Title: A0A3Q7HI26 (Protein disulfide-isomerase) in Solanum lycopersicum

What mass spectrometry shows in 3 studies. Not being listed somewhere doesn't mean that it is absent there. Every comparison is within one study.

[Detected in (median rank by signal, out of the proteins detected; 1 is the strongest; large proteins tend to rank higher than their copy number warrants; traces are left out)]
- stamen [rank 1100 of 2100 (1 study)]
- leaf [rank 1200 of 2100 (1 study)]

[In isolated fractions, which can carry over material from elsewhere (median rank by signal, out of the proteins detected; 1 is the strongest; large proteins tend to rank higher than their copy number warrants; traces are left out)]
- phloem exudate [rank 390 of 1900 (1 study)]